Title: miaB, tRNA-2-methylthio-N(6)-dimethylallyladenosine synthase, Streptomyces coelicolor [O69963]

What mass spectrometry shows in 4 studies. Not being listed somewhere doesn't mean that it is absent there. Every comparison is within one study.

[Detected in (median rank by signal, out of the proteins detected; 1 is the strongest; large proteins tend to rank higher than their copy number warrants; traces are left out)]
  cultured cells | rank 850 of 1800 (2 studies, 780 to 920)

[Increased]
  atrA overexpression vs empty vector, both in scbA deletion strain, 27 h, in Streptomyces coelicolor A3(2) scbA deletion strains grown on solid 79NG medium: 3.3-fold (n=3)

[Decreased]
  strain 2H1I vs wild type, in Streptomyces coelicolor colonies grown on SFM agar: 1.9-fold (n=3)